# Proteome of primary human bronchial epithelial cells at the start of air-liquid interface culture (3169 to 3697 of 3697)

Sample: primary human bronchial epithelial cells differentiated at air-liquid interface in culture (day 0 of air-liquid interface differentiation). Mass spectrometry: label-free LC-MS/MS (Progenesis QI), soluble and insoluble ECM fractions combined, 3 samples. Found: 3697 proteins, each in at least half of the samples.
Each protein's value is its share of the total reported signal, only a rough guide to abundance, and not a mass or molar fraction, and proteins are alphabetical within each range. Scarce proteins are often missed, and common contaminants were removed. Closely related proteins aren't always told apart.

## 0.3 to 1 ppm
gene name	description
AARS2	Alanine--tRNA ligase, mitochondrial
ABCB7	Iron-sulfur clusters transporter ABCB7, mitochondrial
ABHD6	Monoacylglycerol lipase ABHD6
ABRAXAS2	BRISC complex subunit Abraxas 2
ACTBL2	Beta-actin-like protein 2
ADGB	Androglobin
ADNP	Activity-dependent neuroprotector homeobox protein
AKAP13	A-kinase anchor protein 13
AKNA	Microtubule organization protein AKNA
ANGPTL4	Angiopoietin-related protein 4
ANKRD17	Ankyrin repeat domain-containing protein 17
ANKRD45	Ankyrin repeat domain-containing protein 45
ARHGEF12	Rho guanine nucleotide exchange factor 12
ARL2	ADP-ribosylation factor-like protein 2
ARL8A	ADP-ribosylation factor-like protein 8A
ARMC3	Armadillo repeat-containing protein 3
ARMC8	Armadillo repeat-containing protein 8
ARPP19	cAMP-regulated phosphoprotein 19
ARSA	Arylsulfatase A
ATP6V1E1	V-type proton ATPase subunit E 1
BAK1	Bcl-2 homologous antagonist/killer
BAZ1A	Bromodomain adjacent to zinc finger domain protein 1A
BBS9	Protein PTHB1
BCAM	Basal cell adhesion molecule
BCAP29	B-cell receptor-associated protein 29
BICD2	Protein bicaudal D homolog 2
CAPN5	Calpain-5
CBR4	3-oxoacyl-[acyl-carrier-protein] reductase
CCDC17	Coiled-coil domain-containing protein 17
CCDC40	Coiled-coil domain-containing protein 40
CCDC77	Coiled-coil domain-containing protein 77
CDC42EP4	Cdc42 effector protein 4
CEP120	Centrosomal protein of 120 kDa
CFAP107	Cilia- and flagella-associated protein 107
CFAP43	Cilia- and flagella-associated protein 43
CFAP58	Cilia- and flagella-associated protein 58
CFDP1	Craniofacial development protein 1
CIMIP2B	Ciliary microtubule inner protein 2B
CLPTM1L	Lipid scramblase CLPTM1L
CLUAP1	Clusterin-associated protein 1
COASY	Bifunctional coenzyme A synthase
COG5	Conserved oligomeric Golgi complex subunit 5
COG6	Conserved oligomeric Golgi complex subunit 6
COL12A1	Collagen alpha-1(XII) chain
COL1A1	Collagen alpha-1(I) chain
COL4A1	Collagen alpha-1(IV) chain
COMMD9	COMM domain-containing protein 9
COPS7A	COP9 signalosome complex subunit 7a
CORO7	Coronin-7
CSTF3	Cleavage stimulation factor subunit 3
CUL4B	Cullin-4B
CYB5R2	NADH-cytochrome b5 reductase 2
CYP20A1	Cytochrome P450 20A1
CYP4F11/CYP4F2	Cytochrome P450 4F11
DAG1	Dystroglycan 1
DCAF13	DDB1- and CUL4-associated factor 13
DCTPP1	dCTP pyrophosphatase 1
DHX57	Putative ATP-dependent RNA helicase DHX57
DHX8	ATP-dependent RNA helicase DHX8
DNAAF10	Dynein axonemal assembly factor 10
DNAH17	Dynein axonemal heavy chain 17
DNAI2	Dynein axonemal intermediate chain 2
DRAP1	Dr1-associated corepressor
DYNLT4	Dynein light chain Tctex-type 4
DYSF	Dysferlin
EARS2	Nondiscriminating glutamyl-tRNA synthetase EARS2, mitochondrial
EEFSEC	Selenocysteine-specific elongation factor
EIF2B4	Translation initiation factor eIF2B subunit delta
EMC7	Endoplasmic reticulum membrane protein complex subunit 7
EPB41L5	Band 4.1-like protein 5
FAF1	FAS-associated factor 1
FAHD2B	Oxaloacetate tautomerase FAHD2B, mitochondrial
FAM120C	Constitutive coactivator of PPAR-gamma-like protein 2
FAM169A	Soluble lamin-associated protein of 75 kDa
FAM50A/FAM50B	Protein FAM50A
FERMT1	Fermitin family homolog 1
FGFR1OP2	FGFR1 oncogene partner 2
FKBP15	FK506-binding protein 15
FOSL2	Fos-related antigen 2
FTO	Alpha-ketoglutarate-dependent dioxygenase FTO
FXR2	RNA-binding protein FXR2
GABPA	GA-binding protein alpha chain
GEMIN5	Gem-associated protein 5
GFM2	Ribosome-releasing factor 2, mitochondrial
GK/GK2	Glycerol kinase
GPC1	Glypican-1
GPHN	Gephyrin
GRIPAP1	GRIP1-associated protein 1
H1-1	Histone H1.1
H6PD	GDH/6PGL endoplasmic bifunctional protein
HDDC2	5'-deoxynucleotidase HDDC2
HIP1R	Huntingtin-interacting protein 1-related protein
HLA-DRB1/HLA-DPB1	HLA class II histocompatibility antigen, DRB1 beta chain
HLA-E	HLA class I histocompatibility antigen, alpha chain E
HLA-G	HLA class I histocompatibility antigen, alpha chain G
HMGN5	High mobility group nucleosome-binding domain-containing protein 5
HSD17B7	3-keto-steroid reductase/17-beta-hydroxysteroid dehydrogenase 7
HTATSF1	17S U2 SnRNP complex component HTATSF1
IFT22	Intraflagellar transport protein 22 homolog
IFT52	Intraflagellar transport protein 52 homolog
IFT70A	Intraflagellar transport protein 70A
IFT70B	Intraflagellar transport protein 70B
IFT80	Intraflagellar transport protein 80 homolog
IL33	Interleukin-33
ILKAP	Integrin-linked kinase-associated serine/threonine phosphatase 2C
INPP4B	Inositol polyphosphate 4-phosphatase type II
INTS3	Integrator complex subunit 3
IPO11	Importin-11
IWS1	Protein IWS1 homolog
KCMF1	E3 ubiquitin-protein ligase KCMF1
KIAA0513	Uncharacterized protein KIAA0513
KLC2	Kinesin light chain 2
LACTB2	Endoribonuclease LACTB2
LETMD1	LETM1 domain-containing protein 1
LGALS9	Galectin-9
LHPP	Phospholysine phosphohistidine inorganic pyrophosphate phosphatase
LRRC71	Leucine-rich repeat-containing protein 71
LTN1	E3 ubiquitin-protein ligase listerin
MAD2L1	Mitotic spindle assembly checkpoint protein MAD2A
MAN1B1	Endoplasmic reticulum mannosyl-oligosaccharide 1,2-alpha-mannosidase
MANBA	Beta-mannosidase
MAP2K4	Dual specificity mitogen-activated protein kinase kinase 4
MAP3K6	Mitogen-activated protein kinase kinase kinase 6
MARCHF5	E3 ubiquitin-protein ligase MARCHF5
MCM6	DNA replication licensing factor MCM6
MECR	Enoyl-[acyl-carrier-protein] reductase, mitochondrial
METTL14	N(6)-adenosine-methyltransferase non-catalytic subunit METTL14
MMS19	MMS19 nucleotide excision repair protein homolog
MRPL39	Large ribosomal subunit protein mL39
MRPL48	Large ribosomal subunit protein mL48
MRPL50	Large ribosomal subunit protein mL50
MSLN	Mesothelin
MTOR	Serine/threonine-protein kinase mTOR
MTPAP	Poly(A) RNA polymerase, mitochondrial
NAT14	Probable N-acetyltransferase 14
NAXD	ATP-dependent (S)-NAD(P)H-hydrate dehydratase
NBEA	Neurobeachin
NCDN	Neurochondrin
NDUFA6	NADH dehydrogenase [ubiquinone] 1 alpha subcomplex subunit 6
NDUFAF3	NADH dehydrogenase [ubiquinone] 1 alpha subcomplex assembly factor 3
NNMT	Nicotinamide N-methyltransferase
NOP16	Nucleolar protein 16
NUMB	Protein numb homolog
NUP43	Nucleoporin Nup43
OPLAH	5-oxoprolinase
OSBPL2	Oxysterol-binding protein-related protein 2
PALS1/GATB	Protein PALS1
PARD3	Partitioning defective 3 homolog
PBRM1	Protein polybromo-1
PDE4DIP/SRL	Myomegalin
PDLIM2	PDZ and LIM domain protein 2
PEX10	Peroxisome biogenesis factor 10
PFAS	Phosphoribosylformylglycinamidine synthase
PGAM5	Serine/threonine-protein phosphatase PGAM5, mitochondrial
PIGK	GPI-anchor transamidase
PIGQ	Phosphatidylinositol N-acetylglucosaminyltransferase subunit Q
PKD1	Polycystin-1
PKN1	Serine/threonine-protein kinase N1
PLCD1	1-phosphatidylinositol 4,5-bisphosphate phosphodiesterase delta-1
PLEKHA7	Pleckstrin homology domain-containing family A member 7
PLXNB1	Plexin-B1
PNPLA6	Patatin-like phospholipase domain-containing protein 6
POC1B	POC1 centriolar protein homolog B
PODXL	Podocalyxin
PPIL6	Probable inactive peptidyl-prolyl cis-trans isomerase-like 6
PPP1R10	Serine/threonine-protein phosphatase 1 regulatory subunit 10
PPP1R8	Nuclear inhibitor of protein phosphatase 1
PPP4R3A	Serine/threonine-protein phosphatase 4 regulatory subunit 3A
PRKCB	Protein kinase C beta type
PROM1	Prominin-1
PRPF38A	Pre-mRNA-splicing factor 38A
PSMB10	Proteasome subunit beta type-10
PSME3IP1	PSME3-interacting protein
PSMF1	Proteasome inhibitor PI31 subunit
PTK2B	Protein-tyrosine kinase 2-beta
PTMS	Parathymosin
PTPRK	Receptor-type tyrosine-protein phosphatase kappa
PTPRQ	Phosphatidylinositol phosphatase PTPRQ
RAB9A	Ras-related protein Rab-9A
RALGAPA2	Ral GTPase-activating protein subunit alpha-2
RBKS	Ribokinase
RBM12	RNA-binding protein 12
RBM12B	RNA-binding protein 12B
RBP1	Retinol-binding protein 1
RELCH	RAB11-binding protein RELCH
RFT1	Man(5)GlcNAc(2)-PP-dolichol translocation protein RFT1
RGS8	Regulator of G-protein signaling 8
RHOT1	Mitochondrial Rho GTPase 1
RIBC2	RIB43A-like with coiled-coils protein 2
RPGRIP1L	Protein fantom
RPL26L1	Ribosomal protein uL24-like
RRP1B	Ribosomal RNA processing protein 1 homolog B
RTCA	RNA 3'-terminal phosphate cyclase
SAA2	Serum amyloid A-2 protein
SCAF11	Protein SCAF11
SCRN2	Secernin-2
SCYL1	N-terminal kinase-like protein
SDCBP	Syntenin-1
SELENOO	Protein adenylyltransferase SelO, mitochondrial
SERINC1	Serine incorporator 1
SKIC2	Superkiller complex protein 2
SLC27A4	Long-chain fatty acid transport protein 4
SLC39A9	Zinc transporter ZIP9
SLC43A2	Large neutral amino acids transporter small subunit 4
SMAP2	Stromal membrane-associated protein 2
SMARCC1	SWI/SNF complex subunit SMARCC1
SNCA	Alpha-synuclein
SNX18	Sorting nexin-18
SNX4	Sorting nexin-4
SNX9	Sorting nexin-9
SORL1	Sortilin-related receptor
SP100/SP140L	Nuclear autoantigen Sp-100
SPART	Spartin
ST13	Hsc70-interacting protein
STAM	Signal transducing adapter molecule 1
STAT6/FAM8A1	Signal transducer and activator of transcription 6
STK33	Serine/threonine-protein kinase 33
STOML3	Stomatin-like protein 3
STX5	Syntaxin-5
SUGP2	SURP and G-patch domain-containing protein 2
SYBU	Syntabulin
TBC1D10B	TBC1 domain family member 10B
TBCD	Tubulin-specific chaperone D
TCF25	Ribosome quality control complex subunit TCF25
THYN1	Thymocyte nuclear protein 1
TLR2	Toll-like receptor 2
TMC5	Transmembrane channel-like protein 5
TMEM40	Transmembrane protein 40
TNPO3	Transportin-3
TOR4A	Torsin-4A
TRAF3IP1	TRAF3-interacting protein 1
TRIM26	Tripartite motif-containing protein 26
TRMT12	tRNA wybutosine-synthesizing protein 2 homolog
TRNT1	CCA tRNA nucleotidyltransferase 1, mitochondrial
TSPYL6	Testis-specific Y-encoded-like protein 6
TTC1	Tetratricopeptide repeat protein 1
TTC9	Tetratricopeptide repeat protein 9A
UACA	Uveal autoantigen with coiled-coil domains and ankyrin repeats
UBE2E3	Ubiquitin-conjugating enzyme E2 E3
UBLCP1	Ubiquitin-like domain-containing CTD phosphatase 1
USP15	Ubiquitin carboxyl-terminal hydrolase 15
VCAN	Versican core protein
VKORC1L1	Vitamin K epoxide reductase complex subunit 1-like protein 1
VMP1	Vacuole membrane protein 1
VPS13A	Intermembrane lipid transfer protein VPS13A
WDR35	WD repeat-containing protein 35
WNK1	Serine/threonine-protein kinase WNK1
YME1L1	ATP-dependent zinc metalloprotease YME1L1
YTHDC2	3'-5' RNA helicase YTHDC2
ZNF512	Zinc finger protein 512
ZNF821	Zinc finger protein 821
ZPR1	Zinc finger protein ZPR1

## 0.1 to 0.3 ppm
symbol	protein
AACS	Acetoacetyl-CoA synthetase
AARSD1	Alanyl-tRNA editing protein Aarsd1
ABCB10	ATP-binding cassette sub-family B member 10, mitochondrial
ACAD11	Acyl-CoA dehydrogenase family member 11
ACAP2	Arf-GAP with coiled-coil, ANK repeat and PH domain-containing protein 2
ACTN3	Alpha-actinin-3
ADAMTS2	A disintegrin and metalloproteinase with thrombospondin motifs 2
AGO2/AGO3	Protein argonaute-2
AK8	Adenylate kinase 8
ANKRD35	Ankyrin repeat domain-containing protein 35
APLP2	Amyloid beta precursor like protein 2
ARF1	ADP-ribosylation factor 1
ARIH1	E3 ubiquitin-protein ligase ARIH1
ARVCF	Splicing regulator ARVCF
ATG5	Autophagy protein 5
ATP6V1B1	V-type proton ATPase subunit B, kidney isoform
ATP6V1E2	V-type proton ATPase subunit E 2
BBS2	BBSome complex member BBS2
BROX	BRO1 domain-containing protein BROX
CALB2	Calretinin
CAMK1D	Calcium/calmodulin-dependent protein kinase type 1D
CAP2	Adenylyl cyclase-associated protein 2
CARHSP1	Calcium-regulated heat-stable protein 1
CCNDBP1	Cyclin-D1-binding protein 1
CDK5	Cyclin-dependent kinase 5
CEP83	Centrosomal protein of 83 kDa
CETN3	Centrin-3
CFAP126	Protein Flattop
CFAP276	Cilia- and flagella-associated protein 276
CFAP91	Cilia- and flagella-associated protein 91
CHAMP1	Chromosome alignment-maintaining phosphoprotein 1
CHD2/CHD1	Chromodomain-helicase-DNA-binding protein 2
CHKB	Choline/ethanolamine kinase
CHLSN	Protein cholesin
CHST9	Carbohydrate sulfotransferase 9
CLIC5	Chloride intracellular channel protein 5
COG7	Conserved oligomeric Golgi complex subunit 7
CRACR2B	EF-hand calcium-binding domain-containing protein 4A
DAB2IP/RASAL2	Disabled homolog 2-interacting protein
DCTD	Deoxycytidylate deaminase
DCUN1D1	DCN1-like protein 1
DDX56	Probable ATP-dependent RNA helicase DDX56
DGKZ	Diacylglycerol kinase zeta
DHX38	Pre-mRNA-splicing factor ATP-dependent RNA helicase PRP16
DOHH	Deoxyhypusine hydroxylase
DZIP1L	Cilium assembly protein DZIP1L
EIF4G3	Eukaryotic translation initiation factor 4 gamma 3
ERICH5	Glutamate-rich protein 5
ETV6	Transcription factor ETV6
FAHD2A	Oxaloacetate tautomerase FAHD2A, mitochondrial
FARS2	Phenylalanine--tRNA ligase, mitochondrial
FBLN1	Fibulin-1
FIBP	Acidic fibroblast growth factor intracellular-binding protein
FNDC3B	Fibronectin type III domain-containing protein 3B
FTH1	Ferritin heavy chain
FYCO1	FYVE and coiled-coil domain-containing protein 1
GALK2	N-acetylgalactosamine kinase
GALNT4	Polypeptide N-acetylgalactosaminyltransferase 4
GATD1	Glutamine amidotransferase-like class 1 domain-containing protein 1
GFER	FAD-linked sulfhydryl oxidase ALR
GMIP	GEM-interacting protein
HDAC6	Protein deacetylase HDAC6
HID1	Protein HID1
HLA-F	HLA class I histocompatibility antigen, alpha chain F
IFIT1	Antiviral innate immune response effector IFIT1
IFIT5	Interferon-induced protein with tetratricopeptide repeats 5
IQSEC1	IQ motif and SEC7 domain-containing protein 1
KRT87P	Putative keratin-87 protein
LDLRAD1	Low-density lipoprotein receptor class A domain-containing protein 1
LIG3	DNA ligase 3
LRP2	Low-density lipoprotein receptor-related protein 2
LRRC23	Leucine-rich repeat-containing protein 23
LSP1	Lymphocyte-specific protein 1
LZIC	Protein LZIC
MACROD1/MYO9A	ADP-ribose glycohydrolase MACROD1
MBP	Myelin basic protein
MGMT	Methylated-DNA--protein-cysteine methyltransferase
MICALL2	MICAL-like protein 2
MLYCD	Malonyl-CoA decarboxylase, mitochondrial
MMAA	Methylmalonic aciduria type A protein, mitochondrial
MNS1	Meiosis-specific nuclear structural protein 1
MOB1B	MOB kinase activator 1B
MRC2	C-type mannose receptor 2
MRPL47	Large ribosomal subunit protein uL29m
MTCH1	Mitochondrial carrier homolog 1
NCOA5	Nuclear receptor coactivator 5
NEK9	Serine/threonine-protein kinase Nek9
NMNAT1	Nicotinamide/nicotinic acid mononucleotide adenylyltransferase 1
NUP188	Nucleoporin NUP188
NUP85	Nuclear pore complex protein Nup85
OGFR	Opioid growth factor receptor
OR1M1	Olfactory receptor 1M1
OTUD4	OTU domain-containing protein 4
PAPLN	Papilin
PAWR	PRKC apoptosis WT1 regulator protein
PEX16	Peroxisomal membrane protein PEX16
PHC3/PHC2	Polyhomeotic-like protein 3
PIBF1	Progesterone-induced-blocking factor 1
PLEKHA6	Pleckstrin homology domain-containing family A member 6
POGZ	Pogo transposable element with ZNF domain
PPP2R5D	Serine/threonine-protein phosphatase 2A 56 kDa regulatory subunit delta isoform
PTGR2	Prostaglandin reductase 2
PURA	Transcriptional activator protein Pur-alpha
RAB34	Ras-related protein Rab-34, isoform NARR
RABL3	Rab-like protein 3
RAF1	RAF proto-oncogene serine/threonine-protein kinase
RBM6	RNA-binding protein 6
RCL1	RNA 3'-terminal phosphate cyclase-like protein
REL	Proto-oncogene c-Rel
RINT1	RAD50-interacting protein 1
RP1	Oxygen-regulated protein 1
SDF4	45 kDa calcium-binding protein
SEH1L	Nucleoporin SEH1
SENP3	Sentrin-specific protease 3
SETD3	Actin-histidine N-methyltransferase
SLC41A3	Solute carrier family 41 member 3
SPEF2	Sperm flagellar protein 2
SREK1	Splicing regulatory glutamine/lysine-rich protein 1
STAT2	Signal transducer and activator of transcription 2
STAU2	Double-stranded RNA-binding protein Staufen homolog 2
STRBP	Spermatid perinuclear RNA-binding protein
STRN4	Striatin-4
SYTL4	Synaptotagmin-like protein 4
TAOK3	Serine/threonine-protein kinase TAO3
TBC1D17	TBC1 domain family member 17
TIMMDC1	Complex I assembly factor TIMMDC1, mitochondrial
TMEM126A	Transmembrane protein 126A
TOP2A	DNA topoisomerase 2-alpha
TRPV4	Transient receptor potential cation channel subfamily V member 4
UTP20	Small subunit processome component 20 homolog
VAC14	Protein VAC14 homolog
VAV1	Proto-oncogene vav
VPS16	Vacuolar protein sorting-associated protein 16 homolog
VPS33A	Vacuolar protein sorting-associated protein 33A
VPS33B	Vacuolar protein sorting-associated protein 33B
VPS35L	VPS35 endosomal protein-sorting factor-like
VRK1	Serine/threonine-protein kinase VRK1
WASHC2A	WASH complex subunit 2A
WASHC5	WASH complex subunit 5
WDR26	WD repeat-containing protein 26
WNT3A/WNT3	Protein Wnt-3a
WNT4	Protein Wnt-4
WNT7B	Protein Wnt-7b
ZC3H4	Zinc finger CCCH domain-containing protein 4
ZNF428	Zinc finger protein 428

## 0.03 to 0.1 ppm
gene	description
AASS	Alpha-aminoadipic semialdehyde synthase, mitochondrial
ACTN2	Alpha-actinin-2
ALDH8A1	2-aminomuconic semialdehyde dehydrogenase
ANKS1A	Ankyrin repeat and SAM domain-containing protein 1A
ANKZF1	tRNA endonuclease ANKZF1
APOBEC3F	DNA dC->dU-editing enzyme APOBEC-3F
ARHGEF10L	Rho guanine nucleotide exchange factor 10-like protein
ATG16L1	Autophagy-related protein 16-1
BPGM	Bisphosphoglycerate mutase
C17orf75	Protein Njmu-R1
CAB39	Calcium-binding protein 39
CCN2	CCN family member 2
CEACAM6	Cell adhesion molecule CEACAM6
CFAP410	Cilia- and flagella-associated protein 410
CFAP95	Cilia- and flagella-associated protein 95
CLXN	Calaxin
COQ8B	Atypical kinase COQ8B, mitochondrial
CPPED1	Serine/threonine-protein phosphatase CPPED1
CRYAB	Alpha-crystallin B chain
CRYL1	Lambda-crystallin homolog
CSNK1G3/CSNK1G1	Casein kinase I isoform gamma-3
DCAF1	DDB1- and CUL4-associated factor 1
DCAKD	Dephospho-CoA kinase domain-containing protein
DIS3L2	DIS3-like exonuclease 2
DLG3	Disks large homolog 3
DPYD	Dihydropyrimidine dehydrogenase [NADP(+)]
ELAPOR1	Endosome/lysosome-associated apoptosis and autophagy regulator 1
FARP2	FERM, ARHGEF and pleckstrin domain-containing protein 2
FASTKD5	FAST kinase domain-containing protein 5, mitochondrial
FBXL7	F-box/LRR-repeat protein 7
FRMD8	FERM domain-containing protein 8
GAS8	Dynein regulatory complex subunit 4
GIT2	ARF GTPase-activating protein GIT2
IFI35	Interferon-induced 35 kDa protein
INPP5D	Phosphatidylinositol 3,4,5-trisphosphate 5-phosphatase 1
KIF6	Kinesin-like protein KIF6
LARS2	Leucine--tRNA ligase, mitochondrial
LIMK2	LIM domain kinase 2
LMBRD2	G-protein coupled receptor-associated protein LMBRD2
LPCAT1	Lysophosphatidylcholine acyltransferase 1
MAP1B	Microtubule-associated protein 1B
MB	Myoglobin
MBOAT1	Membrane-bound glycerophospholipid O-acyltransferase 1
MOB4	MOB-like protein phocein
MPI	Mannose-6-phosphate isomerase
NBEAL2	Neurobeachin-like protein 2
NDE1	Nuclear distribution protein nudE homolog 1
NEXN	Nexilin
ODF2L	Protein BCAP
OFD1	Centriole and centriolar satellite protein OFD1
OGT	UDP-N-acetylglucosamine--peptide N-acetylglucosaminyltransferase 110 kDa subunit
OSGEP	tRNA N6-adenosine threonylcarbamoyltransferase
PABPC1L	Polyadenylate-binding protein 1-like
PDXDC2P	Putative pyridoxal-dependent decarboxylase domain-containing protein 2
PIH1D2	PIH1 domain-containing protein 2
PNKP	Bifunctional polynucleotide phosphatase/kinase
POC1A	POC1 centriolar protein homolog A
POM121C	Nuclear envelope pore membrane protein POM 121C
PPT1	Palmitoyl-protein thioesterase 1
PRRC2A	Protein PRRC2A
SEPHS1	Selenide, water dikinase 1
SIRT2	NAD-dependent protein deacetylase sirtuin-2
SMYD2	N-lysine methyltransferase SMYD2
SNAP29	Synaptosomal-associated protein 29
SPATA6L	Spermatogenesis associated 6-like protein
STXBP1	Syntaxin-binding protein 1
TBRG4	FAST kinase domain-containing protein 4
TMEM222	Transmembrane protein 222
TMEM263	Transmembrane protein 263
TNPO2	Transportin-2
TP53BP2	Apoptosis-stimulating of p53 protein 2
TRAFD1	TRAF-type zinc finger domain-containing protein 1
UBE3C	Ubiquitin-protein ligase E3C
UBQLN1	Ubiquilin-1
USP8	Ubiquitin carboxyl-terminal hydrolase 8
VCPIP1	Deubiquitinating protein VCPIP1
VSTM2L	V-set and transmembrane domain-containing protein 2-like protein
WRAP53	Telomerase Cajal body protein 1
XIRP1	Xin actin-binding repeat-containing protein 1
ZFP91	E3 ubiquitin-protein ligase ZFP91
ZFYVE21	Zinc finger FYVE domain-containing protein 21
ZNF622	Cytoplasmic 60S subunit biogenesis factor ZNF622

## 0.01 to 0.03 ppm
gene	protein name
ACOT13	Acyl-coenzyme A thioesterase 13
ACSS1	Acetyl-coenzyme A synthetase 2-like, mitochondrial
AKT1	RAC-alpha serine/threonine-protein kinase
ANKRD65	Ankyrin repeat domain-containing protein 65
APIP	Methylthioribulose-1-phosphate dehydratase
C2CD3	C2 domain-containing protein 3
CAV2	Caveolin-2
CCDC150/KDELR1	Coiled-coil domain-containing protein 150
CIBAR2	CBY1-interacting BAR domain-containing protein 2
DNAH7	Dynein axonemal heavy chain 7
DPY30	Protein dpy-30 homolog
FAM81B	Protein FAM81B
FMO3	Flavin-containing monooxygenase 3
GATAD2B	Transcriptional repressor p66-beta
GHDC	GH3 domain-containing protein
GTF3C4	General transcription factor 3C polypeptide 4
INTS11	Integrator complex subunit 11
IRF2BP2	Interferon regulatory factor 2-binding protein 2
MED24	Mediator of RNA polymerase II transcription subunit 24
MFAP1	Microfibrillar-associated protein 1
NEBL	Nebulette
NLRX1	NLR family member X1
RPRD2	Regulation of nuclear pre-mRNA domain-containing protein 2
SCAMP2	Secretory carrier-associated membrane protein 2
SLFN12	Ribonuclease SLFN12
TACC2	Transforming acidic coiled-coil-containing protein 2
TBC1D22A/TBC1D22B	TBC1 domain family member 22A
TCF20	Transcription factor 20
TERT	Telomerase reverse transcriptase
TRAPPC12	Trafficking protein particle complex subunit 12
UAP1/UAP1L1	UDP-N-acetylhexosamine pyrophosphorylase
VPS13D	Intermembrane lipid transfer protein VPS13D
VPS18	Vacuolar protein sorting-associated protein 18 homolog
VPS26C	Vacuolar protein sorting-associated protein 26C
VSNL1	Visinin-like protein 1
WNT5B/WNT5A	Protein Wnt-5b

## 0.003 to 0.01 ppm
gene name	name
AAMP	Angio-associated migratory cell protein
AKAP12	A-kinase anchor protein 12
CEP250	Centrosome-associated protein CEP250
ITFG1	T-cell immunomodulatory protein
RBM15B	Putative RNA-binding protein 15B
SPAG8	Sperm-associated antigen 8
TTC12	Tetratricopeptide repeat protein 12

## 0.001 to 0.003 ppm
gene	protein
ACSF3	Malonate--CoA ligase ACSF3, mitochondrial
ALMS1	Centrosome-associated protein ALMS1
CAAP1	Caspase activity and apoptosis inhibitor 1
DMAP1	DNA methyltransferase 1-associated protein 1

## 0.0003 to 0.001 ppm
symbol	protein name
IFT46	Intraflagellar transport protein 46 homolog
UGGT2	UDP-glucose:glycoprotein glucosyltransferase 2

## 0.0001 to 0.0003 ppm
gene	protein name
KRI1	Protein KRI1 homolog